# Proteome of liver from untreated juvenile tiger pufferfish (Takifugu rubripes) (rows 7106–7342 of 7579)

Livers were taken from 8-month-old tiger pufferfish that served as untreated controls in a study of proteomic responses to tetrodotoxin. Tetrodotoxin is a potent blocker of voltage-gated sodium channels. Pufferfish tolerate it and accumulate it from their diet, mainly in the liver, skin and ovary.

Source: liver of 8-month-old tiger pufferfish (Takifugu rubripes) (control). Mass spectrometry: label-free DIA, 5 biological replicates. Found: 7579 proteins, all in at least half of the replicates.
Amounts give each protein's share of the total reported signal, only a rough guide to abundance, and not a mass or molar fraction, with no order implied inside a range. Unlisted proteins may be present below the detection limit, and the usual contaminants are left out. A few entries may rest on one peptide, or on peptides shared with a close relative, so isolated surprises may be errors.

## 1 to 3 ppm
gene or accession	accession	name
82-FIP	Q70WP7	82Kd FMRP Interacting Protein
A0A3B5K5H9	A0A3B5K5H9	Mitochondrial fission factor
A0A3B5K9Y8	A0A3B5K9Y8	Immunoglobulin heavy variable 6-1
A0A3B5KAT9	A0A3B5KAT9	Lymphocyte cytosolic protein 2a
A0A3B5KC83	A0A3B5KC83	Pyrin domain-containing protein
A0A3B5KD27	A0A3B5KD27	UPAR/Ly6 domain-containing protein
A0A3B5KDD6	A0A3B5KDD6	Nucleolar protein 7
A0A3B5KG33	A0A3B5KG33	Caldesmon 1b
A0A3B5KGD2	A0A3B5KGD2	Importin 8
A0A3B5KGU6	A0A3B5KGU6	Periphilin 1
A0A674MCT9	A0A674MCT9	Protein FAM76B
A0A674MCX0	A0A674MCX0	Follistatin-related protein 1
A0A674MHV4	A0A674MHV4	Caspase 10, apoptosis-related cysteine peptidase
A0A674MP46	A0A674MP46	Protocadherin 2G20
A0A674MS16	A0A674MS16	Fukutin
A0A674MVL1	A0A674MVL1	NACHT domain-containing protein
A0A674N077	A0A674N077	Mesothelin-like protein
A0A674N0J7	A0A674N0J7	Lysosomal cobalamin transport escort protein LMBD1
A0A674N9P2	A0A674N9P2	Solute carrier family 25 member 24
A0A674NB45	A0A674NB45	non-specific serine/threonine protein kinase
A0A674NGK2	A0A674NGK2	Cytoplasmic FMR1 interacting protein 2
A0A674NPU6	A0A674NPU6	Specifically androgen-regulated gene protein
A0A674NU95	A0A674NU95	NACHT domain-containing protein
A0A674NZ40	A0A674NZ40	Uncharacterized protein
A0A674P3A8	A0A674P3A8	Ethanolamine-phosphate phospho-lyase
A0A674P5D9	A0A674P5D9	tRNA N(3)-methylcytidine methyltransferase
A0A674P9J7	A0A674P9J7	Ribonuclease P/MRP 40 subunit
A0A674PCI1	A0A674PCI1	Ig-like domain-containing protein
abcd4	A0A674MRI7	ATP binding cassette subfamily D member 4
adnp2	A0A674N354	ADNP homeobox 2
AGAP3	A0A674MZV4	Arf-GAP with GTPase, ANK repeat and PH domain-containing protein 3
AKAP10	A0A674MFU8	A-kinase anchoring protein 10
anapc10	H2V6S6	Anaphase-promoting complex subunit 10
angel1	H2URK1	Angel homolog 1 (Drosophila)
angel2	A0A3B5KJ38	Angel homolog 2
anks3	A0A674MX05	Ankyrin repeat and sterile alpha motif domain containing 3
antxr2	A0A674MU45	Anthrax toxin receptor
ap5b1	A0A674MRX7	AP-5 complex subunit beta-1
ap5z1	A0A3B5KCM5	Adaptor related protein complex 5 subunit zeta 1
appbp2	A0A3B5K3J0	Amyloid beta precursor protein binding protein 2
ARHGAP44	A0A3B5KHP4	Rho GTPase activating protein 17
arid2	H2SB84	AT-rich interaction domain 2
arl6ip5a	A0A3B5KCU1	PRA1 family protein
atg9	A0A674MMZ4	Autophagy-related protein 9
b4Gal-T7	A0A6D2W9X1	Beta-1,4-galactosyltransferase
birc7	H2SHS6	Baculoviral IAP repeat containing 7
bptf	A0A674MF90	Bromodomain PHD finger transcription factor
btbd10	H2V6W5	BTB domain containing 10
BTBD2	A0A674N385	BTB/POZ domain-containing protein 2-like
c1h2orf69	H2TJB5	Chromosome 1 C2orf69 homolog
c20h19orf25	A0A3B5K8X1	Chromosome 20 C19orf25 homolog
c22h1orf35	H2UIQ3	Chromosome 1 open reading frame 35
c22h5orf22	A0A674PRA1	Chromosome 22 C5orf22 homolog
C8orf82	H2S9D5	UPF0598 protein C8orf82 homolog
CAMKMT	H2T1L3	Calmodulin-lysine N-methyltransferase
CCDC186	A0A674MCJ2	Coiled-coil domain containing 186
ccdc59	H2UPI0	Coiled-coil domain containing 59
ccnl1	A0A674MKI2	Cyclin-L1
cdc37l1	A0A674P4K1	Hsp90 co-chaperone Cdc37-like 1
cdk2	A0A674P2P3	cyclin-dependent kinase
cdk2ap2	A0A674NH37	Cyclin-dependent kinase 2-associated protein
cdk6	H2UNY1	Cyclin dependent kinase 6
cep135	H2USJ4	Centrosomal protein 135
cetn3	H2VEJ4	Centrin 3
cldn7	A0A3B5KDQ0	Claudin
CLIP2	A0A3B5KB12	CAP-Gly domain-containing linker protein 2-like
cln3	A0A3B5K4A5	Battenin
cmtm8b	A0A3B5KC28	CKLF-like MARVEL transmembrane domain containing 8b
CPEB4	A0A674MY08	Cytoplasmic polyadenylation element binding protein 4
dalrd3	H2TLB6	DALR anticodon binding domain containing 3
daxx	A0A3B5KHG9	Death domain-associated protein 6
def6	H2UW91	DEF6 guanine nucleotide exchange factor a
DGKZ	A0A3B5KN90	Diacylglycerol kinase
dhx34	H2TPJ5	DExH-box helicase 34
dmac2	A0A674NI60	Distal membrane arm assembly complex 2
DNAJC6	A0A674P6Z0	DnaJ (Hsp40) homolog, subfamily C, member 6
dock5	A0A674NKA1	Dedicator of cytokinesis 5
dok1	A0A3B5KE35	Docking protein 1
eapp	A0A674PPC2	E2F associated phosphoprotein
ehmt2	A0A674MAY5	Euchromatic histone lysine methyltransferase 2
EIF2AK4	H2UFR9	non-specific serine/threonine protein kinase
emilin3	H2RZT7	EMI domain-containing protein
EPHB3	A0A674MZ25	Ephrin type-B receptor 3
ephb4	A0A3B5JYY7	receptor protein-tyrosine kinase
eral1	A0A674MLK7	GTPase Era, mitochondrial
FCHSD2	H2THE3	F-BAR and double SH3 domains protein 2
fgfr2	A0A674N1M8	Fibroblast growth factor receptor
grcc10	H2V9U2	Protein C10
gtf2h3	A0A3B5KCS4	General transcription factor IIH subunit 3
gtf3c2	H2TXE9	General transcription factor IIIC subunit 2
H2RN39	H2RN39	Peptidase S1 domain-containing protein
H2UR39	H2UR39	Polypeptide N-acetylgalactosaminyltransferase
HERPUD2	H2S4T1	Homocysteine-responsive endoplasmic reticulum-resident ubiquitin-like domain member 2 protein
hsd11b1l	A0A674PQ81	Hydroxysteroid 11-beta dehydrogenase 1 like
HYAL2	H2UB30	Hyaluronidase
IL6R	A0A3B5KAU9	Fibronectin type-III domain-containing protein
ing1	A0A3B5KBY9	Inhibitor of growth protein
ino80	H2U7Y4	Chromatin-remodeling ATPase INO80
ino80c	A0A674PRY8	Vps72/YL1 C-terminal domain-containing protein
insig1	A0A3B5KA23	Insulin-induced gene protein
irf6	H2SXC8	Interferon regulatory factor 6
kifap3	A0A674N264	Kinesin associated protein 3
klc2	H2SVZ6	Kinesin light chain
LIMD1	A0A3B5KHB3	LIM domain-containing protein 1
lix1l	H2SD47	Limb and CNS expressed 1 like
LOC101061815	A0A674MMV5	Nucleoside diphosphate kinase B
LOC101061927	H2TVL8	Transient receptor potential cation channel subfamily M member 4-like
LOC101062418	H2UTB9	Connector enhancer of kinase suppressor of ras 3-like
LOC101063353	A0A3B5KNB1	Rab9 effector protein with kelch motifs
LOC101063419	A0A674MRV6	Calcium-transporting ATPase
LOC101063834	H2SAC5	Bactericidal permeability-increasing protein
LOC101064722	A0A3B5KIX4	Docking protein 2-like
LOC101064865	H2TJM6	Remodeling and spacing factor 1b, tandem duplicate 1
LOC101065324	A0A674MMQ9	Microtubule-associated proteins 1A/1B light chain 3B
LOC101065338	H2UQ86	Interleukin-1 receptor type 1
LOC101065667	H2U0A6	Solute carrier family 2 member 13b
LOC101065779	A0A674MZ17	Cadherin-2-like
LOC101066073	A0A3B5K0B1	Syntaxin-binding protein 1
LOC101066702	A0A674MFV0	6-phosphofructo-2-kinase/fructose-2,6-biphosphatase 4b
LOC101067269	A0A3B5KG15	Leucine-rich alpha-2-glycoprotein-like
LOC101067948	H2VBX2	Beta/gamma crystallin 'Greek key' domain-containing protein
LOC101068092	H2T897	Uncharacterized protein
LOC101068432	H2SEA9	Occludin
LOC101069125	A0A3B5KBL5	Opioid growth factor receptor-like protein 1
LOC101069556	H2TTH3	Cholesterol 7-alpha-monooxygenase
LOC101069810	A0A674MNC4	Serine/threonine-protein kinase tousled-like 2
LOC101069841	H2UNR5	Progranulin-like
LOC101069848	A0A674MEI7	Retinoblastoma-associated protein
LOC101070222	A0A674NIZ4	Kinesin-like protein
LOC101070763	A0A3B5KEF8	E3 ubiquitin-protein ligase RNF167
LOC101071271	A0A3B5K9M4	MAP7 domain-containing protein 1-like
LOC101071422	A0A3B5K1Q7	Protein bicaudal D homolog 2-like
LOC101073101	H2SXW2	Friend leukemia integration 1 transcription factor-like
LOC101073525	A0A3B5KSX6	Apolipoprotein D
LOC101074086	A0A674MBC4	Serine/threonine-protein kinase tousled-like 1-B
LOC101074205	A0A3B5KAF3	Kinesin-like protein KIF16B
LOC101074250	A0A674N3T8	small monomeric GTPase
LOC101075118	A0A674N197	Laminin subunit beta-2-like
LOC101075176	A0A674MV90	Phosphodiesterase
LOC101075382	A0A674MQZ6	Growth factor receptor-bound protein 10-like
LOC101075515	A0A674NB52	Synaptogyrin
LOC101076371	A0A3B5KDF7	Transmembrane and coiled-coil domains protein 1-like
LOC101076768	H2RLI6	Guanine nucleotide-binding protein subunit alpha
LOC101077393	A0A3B5KE77	Pleckstrin homology domain-containing family G member 3-like
LOC101077437	A0A3B5KDA3	Ras-related protein Rab-8A
LOC101078430	A0A3B5K9B6	Carbohydrate-responsive element-binding protein
LOC101079063	A0A3B5KJS0	Nuclear factor of activated T-cells 5-like
LOC105416189	H2UYY0	Zinc finger protein 609
LOC105416732	A0A674MVT3	Mediator of DNA damage checkpoint protein 1
LOC105417437	A0A3B5JUV3	Ras and Rab interactor 1-like
LOC105418215	A0A674MDJ3	CD209 antigen-like protein E
LOC105419298	A0A3B5K4H7	C-type lectin domain-containing protein
LOC105419302	H2S223	Sialic acid-binding Ig-like lectin 10
LOC105419328	A0A674NPT5	Peptidase inhibitor 16-like
LOC105419456	A0A674MH91	Adhesion G-protein coupled receptor G5-like
LOC115247262	A0A674NQU5	PTB domain-containing protein
LOC115249795	A0A674N6F6	Apolipoprotein L
MAP3K11	A0A674MIF7	Mitogen-activated protein kinase kinase kinase
mcm3	A0A674MDK9	DNA replication licensing factor MCM3
MCM7	A0A3B5KJS6	DNA replication licensing factor MCM7
meaf6	H2TLL8	Chromatin modification-related protein MEAF6
mettl15	A0A674PGX3	Methyltransferase like 15
mief1	A0A3B5K9H0	Mitochondrial elongation factor 1
mindy2	H2V8P1	Ubiquitin carboxyl-terminal hydrolase
mitd1	H2UHM5	Microtubule interacting and trafficking domain containing 1
MTG2	H2RTV8	Mitochondrial ribosome associated GTPase 2
MYO19	H2SVJ5	Myosin XIX
nagpa	H2T0R6	N-acetylglucosamine-1-phosphodiester alpha-N-acetylglucosaminidase
ndrg2	A0A674NHU5	Protein NDRG2
NDST2	A0A674NHE1	[heparan sulfate]-glucosamine N-sulfotransferase
ndufb2	H2USX8	NADH dehydrogenase [ubiquinone] 1 beta subcomplex subunit 2, mitochondrial
NEK9	H2VC73	non-specific serine/threonine protein kinase
NXPE3	H2SDQ4	NXPE family member 3-like
ogg1	H2S698	DNA-(apurinic or apyrimidinic site) lyase
ostc	A0A674PRZ6	Oligosaccharyltransferase complex subunit
pald1	H2U7T8	Paladin
pex2	A0A674NIG6	Peroxisome biogenesis factor 2
phactr4	A0A674MG56	Phosphatase and actin regulator 4
pinx1	A0A3B5K5T5	PIN2 (TERF1) interacting telomerase inhibitor 1
pknox1	A0A674PG29	PBX/knotted 1 homeobox 1
PLA2G4A	H2SGK9	Phospholipase A2
plod1	A0A3B5KJ95	Procollagen-lysine,2-oxoglutarate 5-dioxygenase 1
POLRMT	A0A674MLH9	DNA-directed RNA polymerase
pomgnt1	A0A674N021	Protein O-linked-mannose beta-1,2-N-acetylglucosaminyltransferase
prkcq	H2TZU4	Protein kinase C
PXDN	A0A3B5K2M4	Peroxidasin
QPCT	H2TBL1	Glutaminyl-peptide cyclotransferase
qsox2	A0A674MEA2	Sulfhydryl oxidase
rexo2	A0A3B5K3L7	RNA exonuclease 2
rfx2	A0A674NUJ9	DNA-binding protein RFX2
rhoq	A0A3B5KC93	Ras homolog family member Q
ro60	H2THV8	Ro60, Y RNA binding protein
rpp38	A0A3B5KJU6	Ribonuclease P/MRP subunit p38
RPS6KA5	A0A674MEJ5	Ribosomal protein S6 kinase
RREB1	A0A674P6K8	Ras responsive element binding protein 1
RRN3	A0A674MBY3	RRN3 homolog, RNA polymerase I transcription factor
rubcn	A0A674MAF4	Rubicon autophagy regulator
sh3bp5la	H2SKM4	SH3 domain-binding protein 5
shq1	A0A674MF36	Protein SHQ1 homolog
si:ch211-214p13.9	A0A674NNX3	Ig-like domain-containing protein
si:ch211-262h13.5	H2VD75	Si:ch211-262h13.5
skap2	A0A3B5K743	Src kinase associated phosphoprotein 2
SLC16A5	H2TNL8	Solute carrier family 16 member 5
SLC22A23	A0A674MNC3	Solute carrier family 22 member 23
SMARCAL1	A0A674NBG6	SWI/SNF-related matrix-associated actin-dependent regulator of chromatin subfamily A-like protein 1
SNX13	H2UL82	Sorting nexin 13
SOS1	A0A674MX50	SOS Ras/Rac guanine nucleotide exchange factor 1
sppl2a	H2SR20	Signal peptide peptidase like 2A
st14	H2TQ40	Suppressor of tumorigenicity 14 protein homolog
STIM2	A0A3B5K257	Stromal interaction molecule 2
supt3h	A0A674N588	SPT3 homolog, SAGA and STAGA complex component
synpo	A0A3B5K299	Synaptopodin
taf5l	A0A674MMZ0	TATA-box binding protein associated factor 5 like
tango6	A0A674PE25	Transport and golgi organization 6 homolog
tbp	A0A674PEH8	TATA-box-binding protein
tbpl1	A0A674PCE6	TATA box-binding protein-like 1
tcta	A0A3B5K342	T cell leukemia translocation altered
TEPSIN	A0A674N234	TEPSIN adaptor related protein complex 4 accessory protein
thg1l	H2TIL1	tRNA(His) guanylyltransferase
tmem120aa	A0A674P937	Ion channel TACAN
tmem263	A0A3B5KQD1	Transmembrane protein 263
TPRG1L	H2UM01	Tumor protein p63 regulated 1 like
trir	H2SGU2	Telomerase RNA component interacting RNase
ttc32	A0A3B5K7K9	Tetratricopeptide repeat domain 32
ube3b	A0A674NP39	Ubiquitin protein ligase E3B
UBR2	A0A674MAI4	E3 ubiquitin-protein ligase
UNC5C	A0A674MCK5	Netrin receptor UNC5
VAV3	A0A674MXH5	Vav guanine nucleotide exchange factor 3
VPS13B	H2TTT5	Vacuolar protein sorting 13 homolog B
WDR47	A0A674MLH8	WD repeat domain 47a
WNK4	A0A3B5K675	non-specific serine/threonine protein kinase
yeats4	H2UYR4	YEATS domain containing 4
zdhhc3	H2T6R5	Palmitoyltransferase
zdhhc9	H2TW56	Palmitoyltransferase
zfc3h1	H2SEC4	Zinc finger C3H1-type containing
ZMIZ2	A0A3B5KH21	Zinc finger MIZ domain-containing protein 2-like
znf280d	A0A3B5KNF7	Zinc finger protein 280D